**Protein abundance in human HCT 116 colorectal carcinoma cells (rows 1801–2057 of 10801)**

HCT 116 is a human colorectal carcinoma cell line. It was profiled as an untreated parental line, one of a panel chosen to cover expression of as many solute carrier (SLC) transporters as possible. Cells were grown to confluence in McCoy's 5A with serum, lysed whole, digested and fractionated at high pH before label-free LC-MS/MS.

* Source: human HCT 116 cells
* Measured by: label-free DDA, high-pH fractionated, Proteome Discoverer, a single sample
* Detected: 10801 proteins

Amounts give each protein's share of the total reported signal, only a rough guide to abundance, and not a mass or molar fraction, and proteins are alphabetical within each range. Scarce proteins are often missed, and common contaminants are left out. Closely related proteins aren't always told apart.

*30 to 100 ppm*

| gene | description |
| --- | --- |
| ABHD16A | Phosphatidylserine lipase ABHD16A |
| ADISSP | Adipose-secreted signaling protein |
| AFG2A | ATPase family gene 2 protein homolog A |
| AGFG1 | Arf-GAP domain and FG repeat-containing protein 1 |
| AIP | AH receptor-interacting protein |
| AKAP13 | A-kinase anchor protein 13 |
| AMBRA1 | Activating molecule in BECN1-regulated autophagy protein 1 |
| AMPD2 | AMP deaminase 2 |
| ANGPTL3 | Angiopoietin-related protein 3 |
| ANKHD1 | Ankyrin repeat and KH domain-containing protein 1 |
| ARFGAP1 | ADP-ribosylation factor GTPase-activating protein 1 |
| ARFGAP2 | ADP-ribosylation factor GTPase-activating protein 2 |
| ARHGAP1 | Rho GTPase-activating protein 1 |
| ARL3 | ADP-ribosylation factor-like protein 3 |
| ATL3 | Atlastin-3 |
| ATP5F1D | ATP synthase F(1) complex subunit delta, mitochondrial |
| ATP6V1B2 | V-type proton ATPase subunit B, brain isoform |
| BLVRA | Biliverdin reductase A |
| BTF3L4 | Transcription factor BTF3 homolog 4 |
| CAPZA2 | F-actin-capping protein subunit alpha-2 |
| CARM1 | Histone-arginine methyltransferase CARM1 |
| CC2D1B | Coiled-coil and C2 domain-containing protein 1B |
| CCDC137 | Coiled-coil domain-containing protein 137 |
| CCNB1 | G2/mitotic-specific cyclin-B1 |
| CD109 | CD109 antigen |
| CDC20 | Cell division cycle protein 20 homolog |
| CDC27 | Cell division cycle protein 27 homolog |
| CDCA2 | Cell division cycle-associated protein 2 |
| CDCP1 | CUB domain-containing protein 1 |
| CDK4 | Cyclin-dependent kinase 4 |
| CDK9 | Cyclin-dependent kinase 9 |
| CEP131 | Centrosomal protein of 131 kDa |
| CGN | Cingulin |
| CIAO1 | Probable cytosolic iron-sulfur protein assembly protein CIAO1 |
| CISD2 | CDGSH iron-sulfur domain-containing protein 2 |
| CLIC4 | Chloride intracellular channel protein 4 |
| CMBL | Carboxymethylenebutenolidase homolog |
| CMPK1 | UMP-CMP kinase |
| COPS7A | COP9 signalosome complex subunit 7a |
| COX5A | Cytochrome c oxidase subunit 5A, mitochondrial |
| CPSF7 | Cleavage and polyadenylation specificity factor subunit 7 |
| CRLF3 | Cytokine receptor-like factor 3 |
| CSK | Tyrosine-protein kinase CSK |
| CSRP1 | Cysteine and glycine-rich protein 1 |
| CSTF2 | Cleavage stimulation factor subunit 2 |
| CTCF | Transcriptional repressor CTCF |
| CUL4B | Cullin-4B |
| CWF19L1 | CWF19-like protein 1 |
| DBNL | Drebrin-like protein |
| DDI2 | Protein DDI1 homolog 2 |
| DFFA | DNA fragmentation factor subunit alpha |
| DHCR24 | Delta(24)-sterol reductase |
| DIP2B | Disco-interacting protein 2 homolog B |
| DLG1 | Disks large homolog 1 |
| DNAJC11 | DnaJ homolog subfamily C member 11 |
| DNPH1 | 5-hydroxymethyl-dUMP N-hydrolase |
| DPYSL3 | Dihydropyrimidinase-related protein 3 |
| DUS3L | tRNA-dihydrouridine(47) synthase [NAD(P)(+)]-like |
| DVL2 | Segment polarity protein dishevelled homolog DVL-2 |
| ECHDC1 | Ethylmalonyl-CoA decarboxylase |
| EIF2D | Eukaryotic translation initiation factor 2D |
| EP400 | E1A-binding protein p400 |
| ERC1 | ELKS/Rab6-interacting/CAST family member 1 |
| ERCC2 | General transcription and DNA repair factor IIH helicase subunit XPD |
| ERI1 | 3'-5' exoribonuclease 1 |
| ESRP1 | Epithelial splicing regulatory protein 1 |
| ETHE1 | Persulfide dioxygenase ETHE1, mitochondrial |
| EXOC1 | Exocyst complex component 1 |
| EXOSC2 | Exosome complex component RRP4 |
| EXOSC3 | Exosome complex component RRP40 |
| EXOSC9 | Exosome complex component RRP45 |
| FAF1 | FAS-associated factor 1 |
| FAM83H | Protein FAM83H |
| FBXO2 | F-box only protein 2 |
| FERMT2 | Fermitin family homolog 2 |
| GFUS | GDP-L-fucose synthase |
| GGCT | Gamma-glutamylcyclotransferase |
| GHDC | GH3 domain-containing protein |
| GNL3L | Guanine nucleotide-binding protein-like 3-like protein |
| GPATCH4 | G patch domain-containing protein 4 |
| GRB7 | Growth factor receptor-bound protein 7 |
| GTF2B | Transcription initiation factor IIB |
| GTF3C2 | General transcription factor 3C polypeptide 2 |
| GTPBP1 | GTP-binding protein 1 |
| GYS1 | Glycogen [starch] synthase, muscle |
| HARS2 | Histidine--tRNA ligase, mitochondrial |
| HDHD5 | Haloacid dehalogenase-like hydrolase domain-containing 5 |
| HELZ2 | 3'-5' exoribonuclease HELZ2 |
| HIBADH | 3-hydroxyisobutyrate dehydrogenase, mitochondrial |
| HSDL2 | Hydroxysteroid dehydrogenase-like protein 2 |
| HSPA14 | Heat shock 70 kDa protein 14 |
| IMP4 | U3 small nucleolar ribonucleoprotein protein IMP4 |
| IPO9 | Importin-9 |
| ISOC1 | Isochorismatase domain-containing protein 1 |
| JPT2 | Jupiter microtubule associated homolog 2 |
| KIAA1671 | Uncharacterized protein KIAA1671 |
| KIF15 | Kinesin-like protein KIF15 |
| KIF21A | Kinesin-like protein KIF21A |
| KPNA3 | Importin subunit alpha-4 |
| LARP4B | La-related protein 4B |
| LIPT2 | Octanoyl-[acyl-carrier-protein]:protein N-octanoyltransferase LIPT2, mitochondrial |
| LLGL2 | LLGL scribble cell polarity complex component 2 |
| LPCAT1 | Lysophosphatidylcholine acyltransferase 1 |
| LSM12 | Protein LSM12 |
| LSM14A | Protein LSM14 homolog A |
| LSR | Lipolysis-stimulated lipoprotein receptor |
| LTV1 | Protein LTV1 homolog |
| MAD1L1 | Mitotic spindle assembly checkpoint protein MAD1 |
| MAD2L1 | Mitotic spindle assembly checkpoint protein MAD2A |
| MAP2K1 | Dual specificity mitogen-activated protein kinase kinase 1 |
| MAVS | Mitochondrial antiviral-signaling protein |
| MEPCE | 7SK snRNA methylphosphate capping enzyme |
| METTL3 | N(6)-adenosine-methyltransferase catalytic subunit METTL3 |
| MLEC | Malectin |
| MORF4L1 | Mortality factor 4-like protein 1 |
| MPI | Mannose-6-phosphate isomerase |
| MPP7 | MAGUK p55 subfamily member 7 |
| MPST | 3-mercaptopyruvate sulfurtransferase |
| MRPL1 | Large ribosomal subunit protein uL1m |
| MRPL11 | Large ribosomal subunit protein uL11m |
| MRPL2 | Large ribosomal subunit protein uL2m |
| MRPL3 | Large ribosomal subunit protein uL3m |
| MRPL45 | Large ribosomal subunit protein mL45 |
| MRPS18B | Small ribosomal subunit protein mS40 |
| MRPS2 | Small ribosomal subunit protein uS2m |
| MRPS23 | Small ribosomal subunit protein mS23 |
| MRPS30 | Large ribosomal subunit protein mL65 |
| MRPS31 | Small ribosomal subunit protein mS31 |
| MRPS34 | Small ribosomal subunit protein mS34 |
| MRRF | Ribosome-recycling factor, mitochondrial |
| MSI2 | RNA-binding protein Musashi homolog 2 |
| MYO18A | Unconventional myosin-XVIIIa |
| MYO9B | Unconventional myosin-IXb |
| NCOR2 | Nuclear receptor corepressor 2 |
| NDC80 | Kinetochore protein NDC80 homolog |
| NDUFA10 | NADH dehydrogenase [ubiquinone] 1 alpha subcomplex subunit 10, mitochondrial |
| NDUFS8 | NADH dehydrogenase [ubiquinone] iron-sulfur protein 8, mitochondrial |
| NFKB1 | Nuclear factor NF-kappa-B p105 subunit |
| NFXL1 | NF-X1-type zinc finger protein NFXL1 |
| NGDN | Neuroguidin |
| NIPSNAP1 | Protein NipSnap homolog 1 |
| NOL11 | Nucleolar protein 11 |
| NSD3 | Histone-lysine N-methyltransferase NSD3 |
| NUP35 | Nucleoporin NUP35 |
| NUP85 | Nuclear pore complex protein Nup85 |
| OAS3 | 2'-5'-oligoadenylate synthase 3 |
| OSBPL3 | Oxysterol-binding protein-related protein 3 |
| PACSIN3 | Protein kinase C and casein kinase substrate in neurons protein 3 |
| PAF1 | RNA polymerase II-associated factor 1 homolog |
| PALD1 | Paladin |
| PAPOLA | Poly(A) polymerase alpha |
| PCNP | PEST proteolytic signal-containing nuclear protein |
| PDIA5 | Protein disulfide-isomerase A5 |
| PEPD | Xaa-Pro dipeptidase |
| PI4K2B | Phosphatidylinositol 4-kinase type 2-beta |
| PIN1 | Peptidyl-prolyl cis-trans isomerase NIMA-interacting 1 |
| POGZ | Pogo transposable element with ZNF domain |
| POLR1E | DNA-directed RNA polymerase I subunit RPA49 |
| PON2 | Serum paraoxonase/arylesterase 2 |
| PPFIA1 | Liprin-alpha-1 |
| PPP1CB | Serine/threonine-protein phosphatase PP1-beta catalytic subunit |
| PPP1R10 | Serine/threonine-protein phosphatase 1 regulatory subunit 10 |
| PPP1R7 | Protein phosphatase 1 regulatory subunit 7 |
| PPP1R9B | Neurabin-2 |
| PPP2R5D | Serine/threonine-protein phosphatase 2A 56 kDa regulatory subunit delta isoform |
| PPWD1 | Peptidylprolyl isomerase domain and WD repeat-containing protein 1 |
| PRIM1 | DNA primase small subunit |
| PRKRA | Interferon-inducible double-stranded RNA-dependent protein kinase activator A |
| PRP4K | Serine/threonine-protein kinase PRP4 homolog |
| PSMD10 | 26S proteasome non-ATPase regulatory subunit 10 |
| PSME4 | Proteasome activator complex subunit 4 |
| PTPRF | Receptor-type tyrosine-protein phosphatase F |
| PUS1 | Pseudouridylate synthase 1 homolog |
| QDPR | Dihydropteridine reductase |
| RAB11FIP1 | Rab11 family-interacting protein 1 |
| RAB21 | Ras-related protein Rab-21 |
| RAB2A | Ras-related protein Rab-2A |
| RAE1 | mRNA export factor RAE1 |
| RAI14 | Ankycorbin |
| RB1 | Retinoblastoma-associated protein |
| RBM12B | RNA-binding protein 12B |
| RBM15 | RNA-binding protein 15 |
| RBM19 | Probable RNA-binding protein 19 |
| RCL1 | RNA 3'-terminal phosphate cyclase-like protein |
| RDH11 | Retinol dehydrogenase 11 |
| RECQL | ATP-dependent DNA helicase Q1 |
| RELA | Transcription factor p65 |
| RIOX2 | Ribosomal oxygenase 2 |
| RMDN1 | Regulator of microtubule dynamics protein 1 |
| RPF1 | Ribosome production factor 1 |
| RPP30 | Ribonuclease P protein subunit p30 |
| RPRD1B | Regulation of nuclear pre-mRNA domain-containing protein 1B |
| RPRD2 | Regulation of nuclear pre-mRNA domain-containing protein 2 |
| RPS27L | Ribosomal protein eS27-like |
| RPS29 | Small ribosomal subunit protein uS14 |
| RPS6KA1 | Ribosomal protein S6 kinase alpha-1 |
| RTF1 | RNA polymerase-associated protein RTF1 homolog |
| S100A13 | Protein S100-A13 |
| SAP18 | Histone deacetylase complex subunit SAP18 |
| SAP30BP | SAP30-binding protein |
| SCAMP1 | Secretory carrier-associated membrane protein 1 |
| SCP2 | Sterol carrier protein 2 |
| SCRN1 | Secernin-1 |
| SDF4 | 45 kDa calcium-binding protein |
| SEC13 | Protein SEC13 homolog |
| SERPINB5 | Serpin B5 |
| SETX | Probable helicase senataxin |
| SHPK | Sedoheptulokinase |
| SKIC8 | Superkiller complex protein 8 |
| SLC4A1AP | Kanadaptin |
| SLC7A5 | Large neutral amino acids transporter small subunit 1 |
| SMG1 | Serine/threonine-protein kinase SMG1 |
| SNX5 | Sorting nexin-5 |
| SOD2 | Superoxide dismutase [Mn], mitochondrial |
| SPAG5 | Sperm-associated antigen 5 |
| SPATS2 | Spermatogenesis-associated serine-rich protein 2 |
| SPCS2 | Signal peptidase complex subunit 2 |
| STAU2 | Double-stranded RNA-binding protein Staufen homolog 2 |
| STXBP1 | Syntaxin-binding protein 1 |
| SUGP2 | SURP and G-patch domain-containing protein 2 |
| SUPV3L1 | ATP-dependent RNA helicase SUPV3L1, mitochondrial |
| TACO1 | Translational activator of cytochrome c oxidase 1 |
| TBC1D15 | TBC1 domain family member 15 |
| TBC1D8B | TBC1 domain family member 8B |
| TBK1 | Serine/threonine-protein kinase TBK1 |
| TBL2 | Transducin beta-like protein 2 |
| TFIP11 | Tuftelin-interacting protein 11 |
| THOC3 | THO complex subunit 3 |
| THUMPD1 | THUMP domain-containing protein 1 |
| THUMPD3 | tRNA (guanine(6)-N(2))-methyltransferase THUMP3 |
| TKFC | Triokinase/FMN cyclase |
| TMEM214 | Transmembrane protein 214 |
| TNPO3 | Transportin-3 |
| TOMM22 | Mitochondrial import receptor subunit TOM22 homolog |
| TRIM33 | E3 ubiquitin-protein ligase TRIM33 |
| TSNAX | Translin-associated protein X |
| TUBGCP2 | Gamma-tubulin complex component 2 |
| TXNDC12 | Thioredoxin domain-containing protein 12 |
| UAP1 | UDP-N-acetylhexosamine pyrophosphorylase |
| UBAP2 | Ubiquitin-associated protein 2 |
| UBE2H | Ubiquitin-conjugating enzyme E2 H |
| UBE2V1 | Ubiquitin-conjugating enzyme E2 variant 1 |
| UBE3A | Ubiquitin-protein ligase E3A |
| UBE3C | Ubiquitin-protein ligase E3C |
| UBE4A | Ubiquitin conjugation factor E4 A |
| UBL4A | Ubiquitin-like protein 4A |
| USP19 | Ubiquitin carboxyl-terminal hydrolase 19 |
| USP36 | Ubiquitin carboxyl-terminal hydrolase 36 |
| VPS13B | Intermembrane lipid transfer protein VPS13B |
| VPS26B | Vacuolar protein sorting-associated protein 26B |
| VPS33B | Vacuolar protein sorting-associated protein 33B |
| WAPL | Wings apart-like protein homolog |
| WDR6 | tRNA (34-2'-O)-methyltransferase regulator WDR6 |
| XRCC1 | DNA repair protein XRCC1 |
| YTHDF2 | YTH domain-containing family protein 2 |
| ZC3H11A | Zinc finger CCCH domain-containing protein 11A |
| ZRANB2 | Zinc finger Ran-binding domain-containing protein 2 |